== Proteome of lymph node CD8+ T cells from vehicle-treated, CD4-depleted non-transgenic littermate mice (1 to 226 of 8158) ==

These mice are littermates of mice carrying a human-mouse chimeric HLA-B*57:01 transgene but lack it, and serve as controls in a model of abacavir hypersensitivity. Abacavir, an HIV reverse transcriptase inhibitor, triggers T cell-mediated reactions in people carrying HLA-B*57:01 by binding that HLA molecule. The mice were depleted of CD4+ T cells and given vehicle only, and CD8+ T cells were isolated from their lymph nodes for whole-cell proteomics.

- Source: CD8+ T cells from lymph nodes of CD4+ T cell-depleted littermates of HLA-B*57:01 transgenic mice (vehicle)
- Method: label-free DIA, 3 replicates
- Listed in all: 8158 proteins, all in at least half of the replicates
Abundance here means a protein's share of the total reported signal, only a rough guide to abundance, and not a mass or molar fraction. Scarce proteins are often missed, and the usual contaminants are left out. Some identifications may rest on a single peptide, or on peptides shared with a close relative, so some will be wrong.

- H2ax Histone H2AX: 17%
- H4c1 Histone H4: 14%
- H1-3 Histone H1.3: 5.1%
- H3c1/H3c2 Histone H3.1: 4.6%
- Hist2h2aa1 Histone H2A type 2-A: 4.4%
- H2bc3 Histone H2B type 1-B: 2.6%
- Actb Actin, cytoplasmic 1: 1.4%
- Rps27a Ubiquitin-ribosomal protein eS31 fusion protein: 1.2%
- Gapdh Glyceraldehyde-3-phosphate dehydrogenase: 0.79%
- Eef1a1 Elongation factor 1-alpha 1: 0.68%
- Coro1a Coronin-1A: 0.48%
- Ywhaz 14-3-3 protein zeta/delta: 0.48%
- Rac1 Ras-related C3 botulinum toxin substrate 1: 0.41%
- Hnrnpa2b1 Heterogeneous nuclear ribonucleoproteins A2/B1: 0.39%
- Ppia Peptidyl-prolyl cis-trans isomerase A: 0.35%
- Mif Macrophage migration inhibitory factor: 0.35%
- Cotl1 Coactosin-like protein: 0.31%
- Atp5f1a ATP synthase F(1) complex subunit alpha, mitochondrial: 0.3%
- Lcp1 Plastin-2: 0.3%
- Pfn1 Profilin-1: 0.29%
- Atp5f1b ATP synthase F(1) complex catalytic subunit beta, mitochondrial: 0.29%
- Cfl1 Cofilin-1: 0.27%
- Hspa8 Heat shock cognate 71 kDa protein: 0.26%
- Anxa6 Annexin A6: 0.26%
- Slc25a5 ADP/ATP translocase 2: 0.26%
- Calm1/Calm2/Calm3 Calmodulin-1: 0.25%
- Arpc4 Actin-related protein 2/3 complex subunit 4: 0.25%
- Eno1 Alpha-enolase: 0.25%
- Mdh1 Malate dehydrogenase, cytoplasmic: 0.24%
- Vim Vimentin: 0.23%
- Anp32b Acidic leucine-rich nuclear phosphoprotein 32 family member B: 0.21%
- Hspe1 10 kDa heat shock protein, mitochondrial: 0.2%
- Prdx1 Peroxiredoxin-1: 0.2%
- Macroh2a1 Core histone macro-H2A.1: 0.2%
- Hsp90ab1 Heat shock protein HSP 90-beta: 0.19%
- Hnrnpa3 Heterogeneous nuclear ribonucleoprotein A3: 0.19%
- Arhgdia Rho GDP-dissociation inhibitor 1: 0.18%
- Mtco2 Cytochrome c oxidase subunit 2: 0.18%
- Psme1 Proteasome activator complex subunit 1: 0.18%
- Msn Moesin: 0.18%
- Rps15a Small ribosomal subunit protein uS8: 0.17%
- Mdh2 Malate dehydrogenase, mitochondrial: 0.17%
- Pkm Pyruvate kinase PKM: 0.17%
- Lmnb1 Lamin-B1: 0.16%
- Nme1 Nucleoside diphosphate kinase A: 0.16%
- Npm1 Nucleophosmin: 0.16%
- Rps18 Small ribosomal subunit protein uS13: 0.16%
- Ldha L-lactate dehydrogenase A chain: 0.15%
- Tkt Transketolase: 0.15%
- Snrpd3 Small nuclear ribonucleoprotein Sm D3: 0.15%
- Rpl27 Large ribosomal subunit protein eL27: 0.15%
- Eef2 Elongation factor 2: 0.15%
- Hnrnpd Heterogeneous nuclear ribonucleoprotein D0: 0.15%
- Tagln2 Transgelin-2: 0.14%
- Myl6 Myosin light polypeptide 6: 0.14%
- Ddx17 Probable ATP-dependent RNA helicase DDX17: 0.14%
- Arf1 ADP-ribosylation factor 1: 0.14%
- Gimap4 GTPase IMAP family member 4: 0.13%
- Srsf5 Serine/arginine-rich splicing factor 5: 0.13%
- Srsf3 Serine/arginine-rich splicing factor 3: 0.13%
- Ncl Nucleolin: 0.13%
- Sfpq Splicing factor, proline- and glutamine-rich: 0.13%
- Sod1 Superoxide dismutase [Cu-Zn]: 0.13%
- H1-5 Histone H1.5: 0.13%
- Myh9 Myosin-9: 0.13%
- Cap1 Adenylyl cyclase-associated protein 1: 0.12%
- Ahcy Adenosylhomocysteinase: 0.12%
- Akr1b1 Aldo-keto reductase family 1 member B1: 0.12%
- Rpl19 Large ribosomal subunit protein eL19: 0.12%
- Tpm3 Tropomyosin alpha-3 chain: 0.12%
- Rps3 Small ribosomal subunit protein uS3: 0.12%
- H1-4 Histone H1.4: 0.12%
- Rpl12 Large ribosomal subunit protein uL11: 0.12%
- Rpl7 Large ribosomal subunit protein uL30: 0.12%
- Cox5a Cytochrome c oxidase subunit 5A, mitochondrial: 0.12%
- Snrpe Small nuclear ribonucleoprotein E: 0.12%
- Set Protein SET: 0.12%
- Rpl11 Large ribosomal subunit protein uL5: 0.11%
- Anp32a Acidic leucine-rich nuclear phosphoprotein 32 family member A: 0.11%
- Rab35 Ras-related protein Rab-35: 0.11%
- Ywhab 14-3-3 protein beta/alpha: 0.11%
- Rps20 Small ribosomal subunit protein uS10: 0.11%
- Wdr1 WD repeat-containing protein 1: 0.11%
- Tuba4a Tubulin alpha-4A chain: 0.1%
- Srsf1 Serine/arginine-rich splicing factor 1: 0.1%
- Fbl rRNA 2'-O-methyltransferase fibrillarin: 0.1%
- Ptbp1 Polypyrimidine tract-binding protein 1: 0.1%
- Rpl22 Large ribosomal subunit protein eL22: 0.1%
- Rps4x Small ribosomal subunit protein eS4: 0.099%
- Rps7 Small ribosomal subunit protein eS7: 0.099%
- Rpl10a Large ribosomal subunit protein uL1: 0.098%
- Arpc2 Actin-related protein 2/3 complex subunit 2: 0.096%
- Tmpo Lamina-associated polypeptide 2, isoforms alpha/zeta: 0.095%
- Samhd1 Deoxynucleoside triphosphate triphosphohydrolase SAMHD1: 0.095%
- Capzb F-actin-capping protein subunit beta: 0.094%
- Rpl13 Large ribosomal subunit protein eL13: 0.091%
- Rcc2 Protein RCC2: 0.091%
- Rpl23 Large ribosomal subunit protein uL14: 0.089%
- Rps9 Small ribosomal subunit protein uS4: 0.088%
- Rpl13a Large ribosomal subunit protein uL13: 0.088%
- Rhoa Transforming protein RhoA: 0.087%
- Banf1 Barrier-to-autointegration factor: 0.087%
- Rpl7a Large ribosomal subunit protein eL8: 0.086%
- Hnrnpu Heterogeneous nuclear ribonucleoprotein U: 0.085%
- Gnai2 Guanine nucleotide-binding protein G(i) subunit alpha-2: 0.085%
- Ptma Prothymosin alpha: 0.085%
- Rpl8 Large ribosomal subunit protein uL2: 0.084%
- Srsf7 Serine/arginine-rich splicing factor 7: 0.084%
- Hnrnpf Heterogeneous nuclear ribonucleoprotein F: 0.084%
- Actn4 Alpha-actinin-4: 0.083%
- Rpl9 Large ribosomal subunit protein uL6: 0.083%
- Hnrnpm Heterogeneous nuclear ribonucleoprotein M: 0.082%
- Tubb5 Tubulin beta-5 chain: 0.081%
- Hnrnpc Heterogeneous nuclear ribonucleoproteins C1/C2: 0.08%
- Lbr Delta(14)-sterol reductase LBR: 0.08%
- Rps3a Small ribosomal subunit protein eS1: 0.08%
- Calr Calreticulin: 0.08%
- Rpsa Small ribosomal subunit protein uS2: 0.078%
- Tmsb4x Thymosin beta-4: 0.077%
- Rpl36 Large ribosomal subunit protein eL36: 0.077%
- Rps8 Small ribosomal subunit protein eS8: 0.077%
- Pebp1 Phosphatidylethanolamine-binding protein 1: 0.077%
- Rpl6 Large ribosomal subunit protein eL6: 0.076%
- Rps13 Small ribosomal subunit protein uS15: 0.076%
- Rps2 Small ribosomal subunit protein uS5: 0.074%
- Rack1 Small ribosomal subunit protein RACK1: 0.074%
- Rpl38 Large ribosomal subunit protein eL38: 0.074%
- Nono Non-POU domain-containing octamer-binding protein: 0.073%
- Nt5c 5'(3')-deoxyribonucleotidase, cytosolic type: 0.073%
- Rap1a Ras-related protein Rap-1A: 0.072%
- Prdx6 Peroxiredoxin-6: 0.072%
- Aldoa Fructose-bisphosphate aldolase A: 0.072%
- Rps14 Small ribosomal subunit protein uS11: 0.072%
- Hmgb1 High mobility group protein B1: 0.072%
- Rpl35a Large ribosomal subunit protein eL33: 0.072%
- Rpl18 Large ribosomal subunit protein eL18: 0.071%
- H2az1/H2az2 Histone H2A.Z: 0.071%
- Ndufa4 Cytochrome c oxidase subunit NDUFA4: 0.07%
- Lasp1 LIM and SH3 domain protein 1: 0.07%
- Arhgdib Rho GDP-dissociation inhibitor 2: 0.07%
- Lsp1 Lymphocyte-specific protein 1: 0.069%
- Sub1 Activated RNA polymerase II transcriptional coactivator p15: 0.069%
- Actr2 Actin-related protein 2: 0.069%
- Ptprcap Protein tyrosine phosphatase receptor type C-associated protein: 0.069%
- Taldo1 Transaldolase: 0.068%
- Hmgb2 High mobility group protein B2: 0.068%
- Slc25a3 Solute carrier family 25 member 3: 0.068%
- Pdia3 Protein disulfide-isomerase A3: 0.067%
- Eif4a3 Eukaryotic initiation factor 4A-III: 0.067%
- Pcbp1 Poly(rC)-binding protein 1: 0.066%
- Arpc5 Actin-related protein 2/3 complex subunit 5: 0.066%
- Rps5 Small ribosomal subunit protein uS7: 0.066%
- Hint1 Adenosine 5'-monophosphoramidase HINT1: 0.065%
- B2m Beta-2-microglobulin: 0.064%
- Hnrnpl Heterogeneous nuclear ribonucleoprotein L: 0.063%
- Ptprc Receptor-type tyrosine-protein phosphatase C: 0.063%
- Rpl31 Large ribosomal subunit protein eL31: 0.063%
- Ran GTP-binding nuclear protein Ran: 0.061%
- Pgk1 Phosphoglycerate kinase 1: 0.06%
- Lta4h Leukotriene A-4 hydrolase: 0.06%
- H2-D1 H-2 class I histocompatibility antigen, D-B alpha chain: 0.059%
- Hnrnpk Heterogeneous nuclear ribonucleoprotein K: 0.059%
- Cs Citrate synthase, mitochondrial: 0.059%
- Rpl3 Large ribosomal subunit protein uL3: 0.058%
- Rpl4 Large ribosomal subunit protein uL4: 0.057%
- Cbx3 Chromobox protein homolog 3: 0.056%
- Thy1 Thy-1 membrane glycoprotein: 0.056%
- Aldh16a1 Aldehyde dehydrogenase family 16 member A1: 0.056%
- Rps27l Small ribosomal subunit protein eS27-like: 0.056%
- Tpi1 Triosephosphate isomerase: 0.056%
- Uba1 Ubiquitin-like modifier-activating enzyme 1: 0.056%
- Rpl14 Large ribosomal subunit protein eL14: 0.055%
- Hsp90b1 Endoplasmin: 0.055%
- Atp5mf ATP synthase F(0) complex subunit f, mitochondrial: 0.055%
- Uqcrc1 Cytochrome b-c1 complex subunit 1, mitochondrial: 0.054%
- Psma4 Proteasome subunit alpha type-4: 0.054%
- Cct3 T-complex protein 1 subunit gamma: 0.054%
- Elavl1 ELAV-like protein 1: 0.054%
- Sfxn3 Sideroflexin-3: 0.054%
- Nop56 Nucleolar protein 56: 0.053%
- Nme2 Nucleoside diphosphate kinase B: 0.053%
- Hsp90aa1 Heat shock protein HSP 90-alpha: 0.052%
- Ddx5 Probable ATP-dependent RNA helicase DDX5: 0.051%
- Snrpf Small nuclear ribonucleoprotein F: 0.051%
- Sri Sorcin: 0.051%
- Sptan1 Spectrin alpha chain, non-erythrocytic 1: 0.051%
- Rps19 Small ribosomal subunit protein eS19: 0.05%
- Phb1 Prohibitin 1: 0.05%
- Anxa5 Annexin A5: 0.05%
- Lgals1 Galectin-1: 0.05%
- Ddx39b Spliceosome RNA helicase Ddx39b: 0.05%
- Snrpd2 Small nuclear ribonucleoprotein Sm D2: 0.049%
- Cox5b Cytochrome c oxidase subunit 5B, mitochondrial: 0.049%
- Stat1 Signal transducer and activator of transcription 1: 0.049%
- Acaa2 3-ketoacyl-CoA thiolase, mitochondrial: 0.049%
- Tpm1 Tropomyosin alpha-1 chain: 0.048%
- Stip1 Stress-induced-phosphoprotein 1: 0.048%
- Slc9a8 Sodium/hydrogen exchanger 8: 0.048%
- Ptbp2 Polypyrimidine tract-binding protein 2: 0.047%
- Pcbp3 Poly(rC)-binding protein 3: 0.047%
- Cpa3 Mast cell carboxypeptidase A: 0.047%
- Uqcrfs1 Cytochrome b-c1 complex subunit Rieske, mitochondrial: 0.046%
- Esyt1 Extended synaptotagmin-1: 0.045%
- Lsm3 U6 snRNA-associated Sm-like protein LSm3: 0.045%
- Aco2 Aconitate hydratase, mitochondrial: 0.045%
- Rps16 Small ribosomal subunit protein uS9: 0.045%
- Ube2n Ubiquitin-conjugating enzyme E2 N: 0.045%
- Sdha Succinate dehydrogenase [ubiquinone] flavoprotein subunit, mitochondrial: 0.044%
- S100a11 Protein S100-A11: 0.044%
- Vcp Transitional endoplasmic reticulum ATPase: 0.044%
- Hspd1 60 kDa heat shock protein, mitochondrial: 0.044%
- Actn1 Alpha-actinin-1: 0.044%
- Rpl21 Large ribosomal subunit protein eL21: 0.044%
- Ewsr1 RNA-binding protein EWS: 0.044%
- Snrnp70 U1 small nuclear ribonucleoprotein 70 kDa: 0.043%
- Eif5a Eukaryotic translation initiation factor 5A-1: 0.043%
- Psma1 Proteasome subunit alpha type-1: 0.043%
- Rpl27a Large ribosomal subunit protein uL15: 0.043%
- Cyc1 Cytochrome c1, heme protein, mitochondrial: 0.043%
- Pyhin1 Pyrin and HIN domain-containing protein 1: 0.043%
- Dkc1 H/ACA ribonucleoprotein complex subunit DKC1: 0.043%
- Prdx3 Thioredoxin-dependent peroxide reductase, mitochondrial: 0.043%
- Ywhah 14-3-3 protein eta: 0.042%
- Ube2v1 Ubiquitin-conjugating enzyme E2 variant 1: 0.042%
- Glud1 Glutamate dehydrogenase 1, mitochondrial: 0.042%
- Cycs Cytochrome c, somatic: 0.042%

Histones are the most intense rows, as is typical of resting lymphocytes, followed by cytoplasmic actin, translation factors and glycolytic enzymes. The leukocyte proteins coronin-1A, plastin-2 and moesin are prominent.